**skr-18 (Skp1-related protein), Caenorhabditis elegans**

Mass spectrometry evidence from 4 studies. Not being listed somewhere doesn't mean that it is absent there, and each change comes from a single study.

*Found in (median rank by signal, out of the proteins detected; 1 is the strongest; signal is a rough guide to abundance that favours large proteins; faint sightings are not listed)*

  gonad  rank 1400 of 2500 (1 study)
  whole body  rank 2600 of 5100 (2 studies, 2100 to 3000)
  young adult  rank 2800 of 5400 (1 study)

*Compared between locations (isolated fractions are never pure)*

  gonad vs intestine, tissue pooled from five worms — Caenorhabditis elegans — 3.8-fold higher (n=4)